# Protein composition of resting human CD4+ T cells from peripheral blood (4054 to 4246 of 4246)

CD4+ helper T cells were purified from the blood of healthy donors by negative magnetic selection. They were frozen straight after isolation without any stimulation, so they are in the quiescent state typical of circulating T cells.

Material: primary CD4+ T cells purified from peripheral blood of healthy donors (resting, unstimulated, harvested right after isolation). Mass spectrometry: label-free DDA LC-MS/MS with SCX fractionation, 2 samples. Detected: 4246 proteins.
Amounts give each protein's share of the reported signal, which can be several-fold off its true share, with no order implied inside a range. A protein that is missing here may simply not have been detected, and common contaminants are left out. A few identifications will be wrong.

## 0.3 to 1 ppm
Gene or accession	Protein name
ACSL1_HUMANLong-chain-fatty-acid--CoAlig	Long-chain-fatty-acid--CoA ligase 1
AF17_HUMANProteinAF-17	Protein AF-17
ATF2_HUMANCyclicAMP-dependenttranscripti	Cyclic AMP-dependent transcription factor ATF-2
AUHM_HUMANMethylglutaconyl-CoAhydratase	Methylglutaconyl-CoA hydratase, mitochondrial
Beclin-1	
BRMS1_HUMANBreastcancermetastasis-suppre	Breast cancer metastasis-suppressor 1
Caspase-2	
CC134_HUMANCoiled-coildomain-containingp	Coiled-coil domain-containing protein 134
CE022_HUMANUPF0489proteinC5orf22	UPF0489 protein C5orf22
Centrin-3	
CHD1L_HUMANChromodomain-helicase-DNA-bin	Chromodomain-helicase-DNA-binding protein 1-like
CIA2A_HUMANCytosoliciron-sulfurassemblyc	Cytosolic iron-sulfur assembly component 2A
CLM8_HUMANCMRF35-likemolecule8	CMRF35-like molecule 8
COG4_HUMANConservedoligomericGolgicomple	Conserved oligomeric Golgi complex subunit 4
CS025_HUMANUPF0449proteinC19orf25	UPF0449 protein C19orf25
D2HDH_HUMAND-2-hydroxyglutaratedehydroge	D-2-hydroxyglutarate dehydrogenase, mitochondrial
DCA11_HUMANDDB1-andCUL4-associatedfactor	DDB1- and CUL4-associated factor 11
DEN4B_HUMANDENNdomain-containingprotein4	DENN domain-containing protein 4B
DI3L1_HUMANDIS3-likeexonuclease1	DIS3-like exonuclease 1
DNJB2_HUMANDnaJhomologsubfamilyBmember2	DnaJ homolog subfamily B member 2
DNLZ_HUMANDNL-typezincfingerprotein	DNL-type zinc finger protein
DPH5_HUMANDiphthinemethylestersynthase	Diphthine methyl ester synthase
DPOD4_HUMANDNApolymerasedeltasubunit4	DNA polymerase delta subunit 4
DUS11_HUMANRNA/RNPcomplex-1-interactingp	RNA/RNP complex-1-interacting phosphatase
ELP4_HUMANElongatorcomplexprotein4	Elongator complex protein 4
EMSY_HUMANBRCA2-interactingtranscription	BRCA2-interacting transcriptional repressor EMSY
ERVK3-1	Endogenous retrovirus group K3 member 1
ETV6_HUMANTranscriptionfactorETV6	Transcription factor ETV6
F263_HUMAN6-phosphofructo-2-kinase/fruct	6-phosphofructo-2-kinase/fructose-2,6-bisphosphatase 3
FAN_HUMANProteinFAN	Protein FAN
FBX2_HUMANF-boxonlyprotein2	F-box only protein 2
FBXW2_HUMANF-box/WDrepeat-containingprot	F-box/WD repeat-containing protein 2
FCSK_HUMANL-fucosekinase	L-fucose kinase
Filaggrin	
FNTB_HUMANProteinfarnesyltransferasesubu	Protein farnesyltransferase subunit beta
FPGT_HUMANFucose-1-phosphateguanylyltran	Fucose-1-phosphate guanylyltransferase
FXRD1_HUMANFAD-dependentoxidoreductasedo	FAD-dependent oxidoreductase domain-containing protein 1
GABP2_HUMANGA-bindingproteinsubunitbeta-	GA-binding protein subunit beta-2
GGA3_HUMANADP-ribosylationfactor-binding	ADP-ribosylation factor-binding protein GGA3
GGH_HUMANGamma-glutamylhydrolase	Gamma-glutamyl hydrolase
GOT1B_HUMANVesicletransportproteinGOT1B	Vesicle transport protein GOT1B
GPTC1_HUMANGpatchdomain-containingprotei	G patch domain-containing protein 1
GPX7_HUMANGlutathioneperoxidase7	Glutathione peroxidase 7
GRL1A_HUMANDNA-directedRNApolymeraseIIsu	DNA-directed RNA polymerase II subunit GRINL1A
GRP1_HUMANRASguanyl-releasingprotein1	RAS guanyl-releasing protein 1
HAUS3_HUMANHAUSaugmin-likecomplexsubunit	HAUS augmin-like complex subunit 3
Hexokinase-3	
HSDL1_HUMANInactivehydroxysteroiddehydro	Inactive hydroxysteroid dehydrogenase-like protein 1
HYI_HUMANPutativehydroxypyruvateisomeras	Putative hydroxypyruvate isomerase
IDI1_HUMANIsopentenyl-diphosphateDelta-i	Isopentenyl-diphosphate Delta-isomerase 1
IFRD2_HUMANInterferon-relateddevelopment	Interferon-related developmental regulator 2
ING3_HUMANInhibitorofgrowthprotein3	Inhibitor of growth protein 3
ITAM_HUMANIntegrinalpha-M	Integrin alpha-M
KDM3A_HUMANLysine-specificdemethylase3A	Lysine-specific demethylase 3A
KITM_HUMANThymidinekinase2	Thymidine kinase 2, mitochondrial
LIN9_HUMANProteinlin-9homolog	Protein lin-9 homolog
LIPB2_HUMANLiprin-beta-2	Liprin-beta-2
LMA2L_HUMANVIP36-likeprotein	VIP36-like protein
LMO7_HUMANLIMdomainonlyprotein7	LIM domain only protein 7
LRCH1_HUMANLeucine-richrepeatandcalponin	Leucine-rich repeat and calponin homology domain-containing protein 1
LS14B_HUMANProteinLSM14homologB	Protein LSM14 homolog B
LSR_HUMANLipolysis-stimulatedlipoprotein	Lipolysis-stimulated lipoprotein receptor
LYSM2_HUMANLysMandputativepeptidoglycan-	LysM and putative peptidoglycan-binding domain-containing protein 2
M4K4_HUMANMitogen-activatedproteinkinase	Mitogen-activated protein kinase kinase kinase kinase 4
MA11_HUMANMicrotubule-associatedprotein1	Microtubule-associated protein 11
MA1A2_HUMANMannosyl-oligosaccharide1	Mannosyl-oligosaccharide 1,2-alpha-mannosidase IB
MCL1_HUMANInducedmyeloidleukemiacelldiff	Induced myeloid leukemia cell differentiation protein Mcl-1
MED11_HUMANMediatorofRNApolymeraseIItran	Mediator of RNA polymerase II transcription subunit 11
MED12_HUMANMediatorofRNApolymeraseIItran	Mediator of RNA polymerase II transcription subunit 12
MICU2_HUMANCalciumuptakeprotein2	Calcium uptake protein 2, mitochondrial
MKRN2_HUMANProbableE3ubiquitin-proteinli	Probable E3 ubiquitin-protein ligase makorin-2
MOG1_HUMANRanguaninenucleotidereleasefac	Ran guanine nucleotide release factor
MON1B_HUMANVacuolarfusionproteinMON1homo	Vacuolar fusion protein MON1 homolog B
MON2_HUMANProteinMON2homolog	Protein MON2 homolog
MSL1_HUMANMale-specificlethal1homolog	Male-specific lethal 1 homolog
MTEF4_HUMANTranscriptionterminationfacto	Transcription termination factor 4, mitochondrial
MTSS1_HUMANProteinMTSS1	Protein MTSS 1
MYPR_HUMANMyelinproteolipidprotein	Myelin proteolipid protein
NAA35_HUMANN-alpha-acetyltransferase35	N-alpha-acetyltransferase 35, NatC auxiliary subunit
NCOA2_HUMANNuclearreceptorcoactivator2	Nuclear receptor coactivator 2
NEPRO_HUMANNucleolusandneuralprogenitorp	Nucleolus and neural progenitor protein
NLRP1_HUMANNACHT	NACHT, LRR and PYD domains-containing protein 1
NOM1_HUMANNucleolarMIF4Gdomain-containin	Nucleolar MIF4G domain-containing protein 1
NPC1_HUMANNPCintracellularcholesteroltra	NPC intracellular cholesterol transporter 1
NRDE2_HUMANProteinNRDE2homolog	Protein NRDE2 homolog
NSE1_HUMANNon-structuralmaintenanceofchr	Non-structural maintenance of chromosomes element 1 homolog
NTH_HUMANEndonucleaseIII-likeprotein1	Endonuclease III-like protein 1
OXR1_HUMANOxidationresistanceprotein1	Oxidation resistance protein 1
PAN2_HUMANPAN2-PAN3deadenylationcomplexc	PAN2-PAN3 deadenylation complex catalytic subunit PAN2
PEX14_HUMANPeroxisomalmembraneproteinPEX	Peroxisomal membrane protein PEX14
PHF10_HUMANPHDfingerprotein10	PHD finger protein 10
PI16_HUMANPeptidaseinhibitor16	Peptidase inhibitor 16
PI51C_HUMANPhosphatidylinositol4-phospha	Phosphatidylinositol 4-phosphate 5-kinase type-1 gamma
PIGT_HUMANGPItransamidasecomponentPIG-T	GPI transamidase component PIG-T
PMF1_HUMANPolyamine-modulatedfactor1	Polyamine-modulated factor 1
PMS2_HUMANMismatchrepairendonucleasePMS2	Mismatch repair endonuclease PMS2
POC1B_HUMANPOC1centriolarproteinhomologB	POC1 centriolar protein homolog B
POC5_HUMANCentrosomalproteinPOC5	Centrosomal protein POC5
POP7_HUMANRibonucleasePproteinsubunitp20	Ribonuclease P protein subunit p20
POTEJ_HUMANPOTEankyrindomainfamilymember	POTE ankyrin domain family member J
PRR12_HUMANProline-richprotein12	Proline-rich protein 12
PYGL_HUMANGlycogenphosphorylase	Glycogen phosphorylase, liver form
PYRG2_HUMANCTPsynthase2	CTP synthase 2
RAB9A_HUMANRas-relatedproteinRab-9A	Ras-related protein Rab-9A
RAF1_HUMANRAFproto-oncogeneserine/threon	RAF proto-oncogene serine/threonine-protein kinase
RBL2_HUMANRetinoblastoma-likeprotein2	Retinoblastoma-like protein 2
RBP1_HUMANRalA-bindingprotein1	RalA-binding protein 1
RGRF2_HUMANRas-specificguaninenucleotide	Ras-specific guanine nucleotide-releasing factor 2
RHBL4_HUMANRhomboid-relatedprotein4	Rhomboid-related protein 4
Ribokinase	
RIR2B_HUMANRibonucleoside-diphosphatered	Ribonucleoside-diphosphate reductase subunit M2 B
RM40_HUMAN39SribosomalproteinL40	39S ribosomal protein L40, mitochondrial
RP25L_HUMANRibonucleasePproteinsubunitp2	Ribonuclease P protein subunit p25-like protein
RPAB4_HUMANDNA-directedRNApolymerasesI	DNA-directed RNA polymerases I, II, and III subunit RPABC4
RPP29_HUMANRibonucleasePproteinsubunitp2	Ribonuclease P protein subunit p29
RPR1A_HUMANRegulationofnuclearpre-mRNAdo	Regulation of nuclear pre-mRNA domain-containing protein 1A
RRAS2_HUMANRas-relatedproteinR-Ras2	Ras-related protein R-Ras2
RUNX2_HUMANRunt-relatedtranscriptionfact	Runt-related transcription factor 2
RXRB_HUMANRetinoicacidreceptorRXR-beta	Retinoic acid receptor RXR-beta
S14L2_HUMANSEC14-likeprotein2	SEC14-like protein 2
S2552_HUMANSolutecarrierfamily25member52	Solute carrier family 25 member 52
S4A7_HUMANSodiumbicarbonatecotransporter	Sodium bicarbonate cotransporter 3
SAP3_HUMANGangliosideGM2activator	Ganglioside GM2 activator
SCAM1_HUMANSecretorycarrier-associatedme	Secretory carrier-associated membrane protein 1
SEC20_HUMANVesicletransportproteinSEC20	Vesicle transport protein SEC20
SELT_HUMANThioredoxinreductase-likeselen	Thioredoxin reductase-like selenoprotein T
SGK3_HUMANSerine/threonine-proteinkinase	Serine/threonine-protein kinase Sgk3
SLBP_HUMANHistoneRNAhairpin-bindingprote	Histone RNA hairpin-binding protein
SYMM_HUMANMethionine--tRNAligase	Methionine--tRNA ligase, mitochondrial
SYNJ1_HUMANSynaptojanin-1	Synaptojanin-1
SYWM_HUMANTryptophan--tRNAligase	Tryptophan--tRNA ligase, mitochondrial
T106B_HUMANTransmembraneprotein106B	Transmembrane protein 106B
TBC25_HUMANTBC1domainfamilymember25	TBC1 domain family member 25
TBL2_HUMANTransducinbeta-likeprotein2	Transducin beta-like protein 2
TBX21_HUMANT-boxtranscriptionfactorTBX21	T-box transcription factor TBX21
TCAB1_HUMANTelomeraseCajalbodyprotein1	Telomerase Cajal body protein 1
TCHP_HUMANTrichopleinkeratinfilament-bin	Trichoplein keratin filament-binding protein
TERF1_HUMANTelomericrepeat-bindingfactor	Telomeric repeat-binding factor 1
TGFA1_HUMANTransforminggrowthfactor-beta	Transforming growth factor-beta receptor-associated protein 1
TIF1A_HUMANTranscriptionintermediaryfact	Transcription intermediary factor 1-alpha
TLRN1_HUMANTalinroddomain-containingprot	Talin rod domain-containing protein 1
TMC6_HUMANTransmembranechannel-likeprote	Transmembrane channel-like protein 6
TMUB1_HUMANTransmembraneandubiquitin-lik	Transmembrane and ubiquitin-like domain-containing protein 1
TNG2_HUMANTransportandGolgiorganizationp	Transport and Golgi organization protein 2 homolog
TOM20_HUMANMitochondrialimportreceptorsu	Mitochondrial import receptor subunit TOM20 homolog
TOP3B_HUMANDNAtopoisomerase3-beta-1	DNA topoisomerase 3-beta-1
TPC2B_HUMANTraffickingproteinparticlecom	Trafficking protein particle complex subunit 2B
TRAF2_HUMANTNFreceptor-associatedfactor2	TNF receptor-associated factor 2
TRIM5_HUMANTripartitemotif-containingpro	Tripartite motif-containing protein 5
TTI1_HUMANTELO2-interactingprotein1homol	TELO2-interacting protein 1 homolog
UB2G2_HUMANUbiquitin-conjugatingenzymeE2	Ubiquitin-conjugating enzyme E2 G2
UBE2F_HUMANNEDD8-conjugatingenzymeUBE2F	NEDD8-conjugating enzyme UBE2F
VPS41_HUMANVacuolarproteinsorting-associ	Vacuolar protein sorting-associated protein 41 homolog
XRCC4_HUMANDNArepairproteinXRCC4	DNA repair protein XRCC4
Z3H7A_HUMANZincfingerCCCHdomain-containi	Zinc finger CCCH domain-containing protein 7A
ZBTB1_HUMANZincfingerandBTBdomain-contai	Zinc finger and BTB domain-containing protein 1
ZBTB2_HUMANZincfingerandBTBdomain-contai	Zinc finger and BTB domain-containing protein 2
ZN131_HUMANZincfingerprotein131	Zinc finger protein 131
ZN428_HUMANZincfingerprotein428	Zinc finger protein 428
ZN598_HUMANE3ubiquitin-proteinligaseZNF5	E3 ubiquitin-protein ligase ZNF598

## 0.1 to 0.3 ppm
Id	Protein
CBPC1_HUMANCytosoliccarboxypeptidase1	Cytosolic carboxypeptidase 1
DUS23_HUMANDualspecificityproteinphospha	Dual specificity protein phosphatase 23
FAKD1_HUMANFASTkinasedomain-containingpr	FAST kinase domain-containing protein 1, mitochondrial
GCP6_HUMANGamma-tubulincomplexcomponent6	Gamma-tubulin complex component 6
GOGA7_HUMANGolginsubfamilyAmember7	Golgin subfamily A member 7
GTPB3_HUMANtRNAmodificationGTPaseGTPBP3	tRNA modification GTPase GTPBP3, mitochondrial
HPS6_HUMANHermansky-Pudlaksyndrome6prote	Hermansky-Pudlak syndrome 6 protein
IGSF2_HUMANImmunoglobulinsuperfamilymemb	Immunoglobulin superfamily member 2
JMJD7_HUMANBifunctionalpeptidaseand(3S)-	Bifunctional peptidase and (3S)-lysyl hydroxylase JMJD7
KANL1_HUMANKAT8regulatoryNSLcomplexsubun	KAT8 regulatory NSL complex subunit 1
KAT5_HUMANHistoneacetyltransferaseKAT5	Histone acetyltransferase KAT5
LMBL3_HUMANLethal(3)malignantbraintumor-	Lethal(3)malignant brain tumor-like protein 3
MED7_HUMANMediatorofRNApolymeraseIItrans	Mediator of RNA polymerase II transcription subunit 7
MET15_HUMANProbablemethyltransferase-lik	Probable methyltransferase-like protein 15
MIPEP_HUMANMitochondrialintermediatepept	Mitochondrial intermediate peptidase
MK08_HUMANMitogen-activatedproteinkinase	Mitogen-activated protein kinase 8
MTMR3_HUMANMyotubularin-relatedprotein3	Myotubularin-related protein 3
NEDD1_HUMANProteinNEDD1	Protein NEDD1
PARG_HUMANPoly(ADP-ribose)glycohydrolase	Poly(ADP-ribose) glycohydrolase
RHOH_HUMANRho-relatedGTP-bindingproteinR	Rho-related GTP-binding protein RhoH
RPC3_HUMANDNA-directedRNApolymeraseIIIsu	DNA-directed RNA polymerase III subunit RPC3
RRP36_HUMANRibosomalRNAprocessingprotein	Ribosomal RNA processing protein 36 homolog
RYBP_HUMANRING1andYY1-bindingprotein	RING1 and YY1-binding protein
SL9A6_HUMANSodium/hydrogenexchanger6	Sodium/hydrogen exchanger 6
SPE39_HUMANSpermatogenesis-defectiveprot	Spermatogenesis-defective protein 39 homolog
TINF2_HUMANTERF1-interactingnuclearfacto	TERF1-interacting nuclear factor 2
ZC3H8_HUMANZincfingerCCCHdomain-containi	Zinc finger CCCH domain-containing protein 8
ZN592_HUMANZincfingerprotein592	Zinc finger protein 592
ZNT6_HUMANZinctransporter6	Zinc transporter 6

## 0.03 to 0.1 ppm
Gene or accession	Name
CISD3_HUMANCDGSHiron-sulfurdomain-contai	CDGSH iron-sulfur domain-containing protein 3, mitochondrial
PLS3_HUMANPhospholipidscramblase3	Phospholipid scramblase 3
TFB2M_HUMANDimethyladenosinetransferase2	Dimethyladenosine transferase 2, mitochondrial
Torsin-1B	